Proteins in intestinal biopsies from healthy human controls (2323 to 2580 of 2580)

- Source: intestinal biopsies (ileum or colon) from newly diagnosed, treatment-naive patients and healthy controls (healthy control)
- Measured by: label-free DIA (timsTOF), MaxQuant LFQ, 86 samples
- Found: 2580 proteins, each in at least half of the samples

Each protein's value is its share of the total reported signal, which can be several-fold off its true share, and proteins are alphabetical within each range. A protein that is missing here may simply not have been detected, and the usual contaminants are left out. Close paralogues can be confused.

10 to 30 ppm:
- AACS (Acetoacetyl-CoA synthetase) [Q86V21]
- ABCB7 (Iron-sulfur clusters transporter ABCB7, mitochondrial) [O75027]
- ACAD10 (Acyl-CoA dehydrogenase family member 10) [Q6JQN1]
- ACBD3 (Golgi resident protein GCP60) [Q9H3P7]
- ACSL1 (Long-chain-fatty-acid--CoA ligase 1) [P33121]
- ACY3 (N-acyl-aromatic-L-amino acid amidohydrolase (carboxylate-forming)) [Q96HD9]
- ADH5 (Alcohol dehydrogenase class-3) [P11766]
- AGPAT2 (1-acyl-sn-glycerol-3-phosphate acyltransferase beta) [O15120]
- AK4 (Adenylate kinase 4, mitochondrial) [P27144]
- AMY2B (Alpha-amylase 2B) [P19961]
- ANGPTL6 (Angiopoietin-related protein 6) [Q8NI99]
- ANKS4B (Ankyrin repeat and SAM domain-containing protein 4B) [Q8N8V4]
- AP2M1 (AP-2 complex subunit mu) [Q96CW1]
- APOA1 (Apolipoprotein A-I) [P02647]
- APOB (Apolipoprotein B-100) [P04114]
- APOE (Apolipoprotein E) [P02649]
- APOL2 (Apolipoprotein L2) [Q9BQE5]
- ARHGEF40 (Rho guanine nucleotide exchange factor 40) [Q8TER5]
- ARMCX3 (Armadillo repeat-containing X-linked protein 3) [Q9UH62]
- ASPH (Aspartyl/asparaginyl beta-hydroxylase) [Q12797]
- ATG3 (Ubiquitin-like-conjugating enzyme ATG3) [Q9NT62]
- ATP6V0D1 (V-type proton ATPase subunit d 1) [P61421]
- AZU1 (Azurocidin) [P20160]
- B3GAT3 (Galactosylgalactosylxylosylprotein 3-beta-glucuronosyltransferase 3) [O94766]
- BAIAP2L2 (BAR/IMD domain-containing adapter protein 2-like 2) [Q6UXY1]
- BLOC1S3 (Biogenesis of lysosome-related organelles complex 1 subunit 3) [Q6QNY0]
- BOP1 (Ribosome biogenesis protein BOP1) [Q14137]
- BST1 (ADP-ribosyl cyclase/cyclic ADP-ribose hydrolase 2) [Q10588]
- BZW2 (eIF5-mimic protein 1) [Q9Y6E2]
- C12orf57 (Protein C10) [Q99622]
- CACNA2D1 (Voltage-dependent calcium channel subunit alpha-2/delta-1) [P54289]
- CAMK2G (Calcium/calmodulin-dependent protein kinase type II subunit gamma) [Q13555]
- CAPNS1 (Calpain small subunit 1) [P04632]
- CARMIL2 (Capping protein, Arp2/3 and myosin-I linker protein 2) [Q6F5E8]
- CARS1 (Cysteine--tRNA ligase, cytoplasmic) [P49589]
- CBX3 (Chromobox protein homolog 3) [Q13185]
- CCDC88B (Coiled-coil domain-containing protein 88B) [A6NC98]
- CCDC9 (Coiled-coil domain-containing protein 9) [Q9Y3X0]
- CD14 (Monocyte differentiation antigen CD14) [P08571]
- CDK18 (Cyclin-dependent kinase 18) [Q07002]
- CDKN2C (Cyclin-dependent kinase 4 inhibitor C) [P42773]
- CDV3 (Protein CDV3 homolog) [Q9UKY7]
- CEACAM6 (Cell adhesion molecule CEACAM6) [P40199]
- CELF2 (CUGBP Elav-like family member 2) [O95319]
- CEP170B (Centrosomal protein of 170 kDa protein B) [Q9Y4F5]
- CLCA4 (Calcium-activated chloride channel regulator 4) [Q14CN2]
- CLCN3 (H(+)/Cl(-) exchange transporter 3) [P51790]
- CLMN (Calmin) [Q96JQ2]
- CLU (Clusterin) [P10909]
- CMBL (Carboxymethylenebutenolidase homolog) [Q96DG6]
- CNN1 (Calponin-1) [P51911]
- CNN3 (Calponin-3) [Q15417]
- CR1 (Complement receptor type 1) [P17927]
- CRIP1 (Cysteine-rich protein 1) [P50238]
- CRLF3 (Cytokine receptor-like factor 3) [Q8IUI8]
- CST4 (Cystatin-S) [P01036]
- CUL5 (Cullin-5) [Q93034]
- CUTC (Copper homeostasis protein cutC homolog) [Q9NTM9]
- CYBB (NADPH oxidase 2) [P04839]
- DBN1 (Drebrin) [Q16643]
- DCHS1 (Protocadherin-16) [Q96JQ0]
- DDX1 (ATP-dependent RNA helicase DDX1) [Q92499]
- DDX39A (ATP-dependent RNA helicase DDX39A) [O00148]
- DFFA (DNA fragmentation factor subunit alpha) [O00273]
- DHODH (Dihydroorotate dehydrogenase (quinone), mitochondrial) [Q02127]
- EDEM3 (ER degradation-enhancing alpha-mannosidase-like protein 3) [Q9BZQ6]
- EIF1AX (Eukaryotic translation initiation factor 1A, X-chromosomal) [P47813]
- EIF2B3 (Translation initiation factor eIF2B subunit gamma) [Q9NR50]
- EIF3L (Eukaryotic translation initiation factor 3 subunit L) [Q9Y262]
- EIF4A2 (Eukaryotic initiation factor 4A-II) [Q14240]
- ELMO2 (Engulfment and cell motility protein 2) [Q96JJ3]
- ELOB (Elongin-B) [Q15370]
- EMC4 (ER membrane protein complex subunit 4) [Q5J8M3]
- EPHB2 (Ephrin type-B receptor 2) [P29323]
- ERH (Enhancer of rudimentary homolog) [P84090]
- ERN2 (Serine/threonine-protein kinase/endoribonuclease IRE2) [Q76MJ5]
- FES (Tyrosine-protein kinase Fes/Fps) [P07332]
- FKBP15 (FK506-binding protein 15) [Q5T1M5]
- FURIN (Furin) [P09958]
- FYTTD1 (UAP56-interacting factor) [Q96QD9]
- GAL3ST2 (Galactose-3-O-sulfotransferase 2) [Q9H3Q3]
- GATC (Glutamyl-tRNA(Gln) amidotransferase subunit C, mitochondrial) [O43716]
- GBA1 (Lysosomal acid glucosylceramidase) [P04062]
- GBP1 (Guanylate-binding protein 1) [P32455]
- GCA (Grancalcin) [P28676]
- GIPC2 (PDZ domain-containing protein GIPC2) [Q8TF65]
- GLA (Alpha-galactosidase A) [P06280]
- GLUL (Glutamine synthetase) [P15104]
- GNE (Bifunctional UDP-N-acetylglucosamine 2-epimerase/N-acetylmannosamine kinase) [Q9Y223]
- GNG12 (Guanine nucleotide-binding protein G(I)/G(S)/G(O) subunit gamma-12) [Q9UBI6]
- GPD1 (Glycerol-3-phosphate dehydrogenase [NAD(+)], cytoplasmic) [P21695]
- GTPBP1 (GTP-binding protein 1) [O00178]
- GYS1 (Glycogen [starch] synthase, muscle) [P13807]
- H2AZ2 (Histone H2A.V) [Q71UI9]
- HAT1 (Histone acetyltransferase type B catalytic subunit) [O14929]
- HAX1 (HCLS1-associated protein X-1) [O00165]
- HELZ2 (3'-5' exoribonuclease HELZ2) [Q9BYK8]
- HERPUD1 (Homocysteine-responsive endoplasmic reticulum-resident ubiquitin-like domain member 1 protein) [Q15011]
- HK2 (Hexokinase-2) [P52789]
- HK3 (Hexokinase-3) [P52790]
- HLA-E (HLA class I histocompatibility antigen, alpha chain E) [P13747]
- HMGCL (Hydroxymethylglutaryl-CoA lyase, mitochondrial) [P35914]
- HMGCS1 (Hydroxymethylglutaryl-CoA synthase, cytoplasmic) [Q01581]
- HPRT1 (Hypoxanthine-guanine phosphoribosyltransferase) [P00492]
- HPX (Hemopexin) [P02790]
- HVCN1 (Voltage-gated hydrogen channel 1) [Q96D96]
- IGHG4 (Immunoglobulin heavy constant gamma 4) [P01861]
- IGHV3-74 (Immunoglobulin heavy variable 3-74) [A0A0B4J1X5]
- IGKV2-29 (Immunoglobulin kappa variable 2-29) [A2NJV5]
- IL16 (Pro-interleukin-16) [Q14005]
- INPP5D (Phosphatidylinositol 3,4,5-trisphosphate 5-phosphatase 1) [Q92835]
- INPPL1 (Phosphatidylinositol 3,4,5-trisphosphate 5-phosphatase 2) [O15357]
- IPO5 (Importin-5) [O00410]
- IRF4 (Interferon regulatory factor 4) [Q15306]
- ITGAX (Integrin alpha-X) [P20702]
- ITGB2 (Integrin beta-2) [P05107]
- ITGB7 (Integrin beta-7) [P26010]
- JPT1 (Jupiter microtubule associated homolog 1) [Q9UK76]
- KDM3B (Lysine-specific demethylase 3B) [Q7LBC6]
- KPNA2 (Importin subunit alpha-1) [P52292]
- LAMC2 (Laminin subunit gamma-2) [Q13753]
- LARP1 (La-related protein 1) [Q6PKG0]
- LCN2 (Neutrophil gelatinase-associated lipocalin) [P80188]
- LLGL1 (Lethal(2) giant larvae protein homolog 1) [Q15334]
- LRG1 (Leucine-rich alpha-2-glycoprotein) [P02750]
- LSP1 (Lymphocyte-specific protein 1) [P33241]
- LTF (Lactotransferrin) [P02788]
- LYPLA1 (Acyl-protein thioesterase 1) [O75608]
- MAL2 (Protein MAL2) [Q969L2]
- MAN2B2 (Epididymis-specific alpha-mannosidase) [Q9Y2E5]
- MANF (Mesencephalic astrocyte-derived neurotrophic factor) [P55145]
- MGAM2 (Probable maltase-glucoamylase 2) [Q2M2H8]
- MME (Neprilysin) [P08473]
- MMP9 (Matrix metalloproteinase-9) [P14780]
- MRPL28 (Large ribosomal subunit protein bL28m) [Q13084]
- MRPL57 (Large ribosomal subunit protein mL63) [Q9BQC6]
- MSRA (Mitochondrial peptide methionine sulfoxide reductase) [Q9UJ68]
- MTHFD2 (Bifunctional methylenetetrahydrofolate dehydrogenase/cyclohydrolase, mitochondrial) [P13995]
- MUC12 (Mucin-12) [Q9UKN1]
- MX2 (Interferon-induced GTP-binding protein Mx2) [P20592]
- MYO1B (Unconventional myosin-Ib) [O43795]
- MYO1F (Unconventional myosin-If) [O00160]
- NAA10 (N-alpha-acetyltransferase 10) [P41227]
- NAA15 (N-alpha-acetyltransferase 15, NatA auxiliary subunit) [Q9BXJ9]
- NCF1B (Putative neutrophil cytosol factor 1B) [A6NI72]
- NCKAP1L (Nck-associated protein 1-like) [P55160]
- NDUFS7 (NADH dehydrogenase [ubiquinone] iron-sulfur protein 7, mitochondrial) [O75251]
- NEMF (Ribosome quality control complex subunit NEMF) [O60524]
- NIPBL (Nipped-B-like protein) [Q6KC79]
- NIT2 (Omega-amidase NIT2) [Q9NQR4]
- NOB1 (RNA-binding protein NOB1) [Q9ULX3]
- NRP2 (Neuropilin-2) [O60462]
- OLFM4 (Olfactomedin-4) [Q6UX06]
- ORM1 (Alpha-1-acid glycoprotein 1) [P02763]
- P3H1 (Prolyl 3-hydroxylase 1) [Q32P28]
- PABPC4 (Polyadenylate-binding protein 4) [Q13310]
- PADI4 (Protein-arginine deiminase type-4) [Q9UM07]
- PAK2 (Serine/threonine-protein kinase PAK 2) [Q13177]
- PCOLCE (Procollagen C-endopeptidase enhancer 1) [Q15113]
- PMM2 (Phosphomannomutase 2) [O15305]
- POTEKP (Putative beta-actin-like protein 3) [Q9BYX7]
- PRPF31 (U4/U6 small nuclear ribonucleoprotein Prp31) [Q8WWY3]
- PRTN3 (Myeloblastin) [P24158]
- PSMB8 (Proteasome subunit beta type-8) [P28062]
- PSMC4 (26S proteasome regulatory subunit 6B) [P43686]
- PSMD14 (26S proteasome non-ATPase regulatory subunit 14) [O00487]
- PSME2 (Proteasome activator complex subunit 2) [Q9UL46]
- PTGR1 (Prostaglandin reductase 1) [Q14914]
- PTPN1 (Tyrosine-protein phosphatase non-receptor type 1) [P18031]
- PYCR2 (Pyrroline-5-carboxylate reductase 2) [Q96C36]
- PYCR3 (Pyrroline-5-carboxylate reductase 3) [Q53H96]
- RAB32 (Ras-related protein Rab-32) [Q13637]
- RAC2 (Ras-related C3 botulinum toxin substrate 2) [P15153]
- RAVER1 (Ribonucleoprotein PTB-binding 1) [Q8IY67]
- RBM12B (RNA-binding protein 12B) [Q8IXT5]
- RCN2 (Reticulocalbin-2) [Q14257]
- REEP5 (Receptor expression-enhancing protein 5) [Q00765]
- RIOX1 (Ribosomal oxygenase 1) [Q9H6W3]
- RPL22L1 (Ribosomal protein eL22-like) [Q6P5R6]
- RPS27L (Ribosomal protein eS27-like) [Q71UM5]
- RPS6KA1 (Ribosomal protein S6 kinase alpha-1) [Q15418]
- RPS6KA4 (Ribosomal protein S6 kinase alpha-4) [O75676]
- RSL1D1 (Ribosomal L1 domain-containing protein 1) [O76021]
- RUNX1 (Runt-related transcription factor 1) [Q01196]
- S100A11 (Protein S100-A11) [P31949]
- S100A8 (Protein S100-A8) [P05109]
- SAR1A (Small COPII coat GTPase SAR1A) [Q9NR31]
- SBNO1 (Protein strawberry notch homolog 1) [A3KN83]
- SEC23IP (SEC23-interacting protein) [Q9Y6Y8]
- SEPTIN7 (Septin-7) [Q16181]
- SERPING1 (Plasma protease C1 inhibitor) [P05155]
- SF1 (Splicing factor 1) [Q15637]
- SF3A1 (Splicing factor 3A subunit 1) [Q15459]
- SGCD (Delta-sarcoglycan) [Q92629]
- SLC3A2 (Amino acid transporter heavy chain SLC3A2) [P08195]
- SMARCA4 (SWI/SNF-related matrix-associated actin-dependent regulator of chromatin subfamily A member 4) [P51532]
- SMC2 (Structural maintenance of chromosomes protein 2) [O95347]
- SMC3 (Structural maintenance of chromosomes protein 3) [Q9UQE7]
- SMPDL3B (Acid sphingomyelinase-like phosphodiesterase 3b) [Q92485]
- SOWAHA (Ankyrin repeat domain-containing protein SOWAHA) [Q2M3V2]
- SPATS2 (Spermatogenesis-associated serine-rich protein 2) [Q86XZ4]
- SPCS3 (Signal peptidase complex subunit 3) [P61009]
- SRSF5 (Serine/arginine-rich splicing factor 5) [Q13243]
- ST6GAL1 (Beta-galactoside alpha-2,6-sialyltransferase 1) [P15907]
- STAG1 (Cohesin subunit SA-1) [Q8WVM7]
- STARD5 (StAR-related lipid transfer protein 5) [Q9NSY2]
- STAU1 (Double-stranded RNA-binding protein Staufen homolog 1) [O95793]
- STRN (Striatin) [O43815]
- STT3B (Dolichyl-diphosphooligosaccharide--protein glycosyltransferase subunit STT3B) [Q8TCJ2]
- SUB1 (Activated RNA polymerase II transcriptional coactivator p15) [P53999]
- SUOX (Sulfite oxidase, mitochondrial) [P51687]
- SUPT5H (Transcription elongation factor SPT5) [O00267]
- SURF4 (Surfeit locus protein 4) [O15260]
- SUSD2 (Sushi domain-containing protein 2) [Q9UGT4]
- SVIL (Supervillin) [O95425]
- SYNGR2 (Synaptogyrin-2) [O43760]
- TBC1D10B (TBC1 domain family member 10B) [Q4KMP7]
- TBC1D10C (Carabin) [Q8IV04]
- TBCE (Tubulin-specific chaperone E) [Q15813]
- TBXAS1 (Thromboxane-A synthase) [P24557]
- TCF25 (Ribosome quality control complex subunit TCF25) [Q9BQ70]
- TCIRG1 (V-type proton ATPase 116 kDa subunit a 3) [Q13488]
- THEMIS2 (Protein THEMIS2) [Q5TEJ8]
- TIMM44 (Mitochondrial import inner membrane translocase subunit TIM44) [O43615]
- TMED2 (Transmembrane emp24 domain-containing protein 2) [Q15363]
- TNIK (TRAF2 and NCK-interacting protein kinase) [Q9UKE5]
- TPRN (Taperin) [Q4KMQ1]
- TPT1 (Translationally-controlled tumor protein) [P13693]
- TRIP11 (Thyroid receptor-interacting protein 11) [Q15643]
- TSC22D4 (TSC22 domain family protein 4) [Q9Y3Q8]
- TXLNA (Alpha-taxilin) [P40222]
- UBAP2L (Ubiquitin-associated protein 2-like) [Q14157]
- UCHL5 (Ubiquitin carboxyl-terminal hydrolase isozyme L5) [Q9Y5K5]
- UFD1 (Ubiquitin recognition factor in ER-associated degradation protein 1) [Q92890]
- USP15 (Ubiquitin carboxyl-terminal hydrolase 15) [Q9Y4E8]
- USP39 (Ubiquitin carboxyl-terminal hydrolase 39) [Q53GS9]
- VAV1 (Proto-oncogene vav) [P15498]
- VPS28 (Vacuolar protein sorting-associated protein 28 homolog) [Q9UK41]
- VPS33B (Vacuolar protein sorting-associated protein 33B) [Q9H267]
- WAS (Actin nucleation-promoting factor WAS) [P42768]
- WASHC5 (WASH complex subunit 5) [Q12768]
- WDFY4 (WD repeat- and FYVE domain-containing protein 4) [Q6ZS81]
- WDR77 (Methylosome protein WDR77) [Q9BQA1]
- XPO1 (Exportin-1) [O14980]
- YPEL5 (Protein yippee-like 5) [P62699]
- ZC3H18 (Zinc finger CCCH domain-containing protein 18) [Q86VM9]
- ZFR (Zinc finger RNA-binding protein) [Q96KR1]
- ZW10 (Centromere/kinetochore protein zw10 homolog) [O43264]

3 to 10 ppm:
- DERL3 (Derlin-3) [Q96Q80]
- DUOX2 (Dual oxidase 2) [Q9NRD8]
- ELANE (Neutrophil elastase) [P08246]
- FOLH1 (Glutamate carboxypeptidase 2) [Q04609]
- ITGA2B (Integrin alpha-IIb) [P08514]
- MMP8 (Neutrophil collagenase) [P22894]
- MNDA (Myeloid cell nuclear differentiation antigen) [P41218]
- MYH4 (Myosin-4) [Q9Y623]
- NOS2 (Nitric oxide synthase, inducible) [P35228]
- ZYX (Zyxin) [Q15942]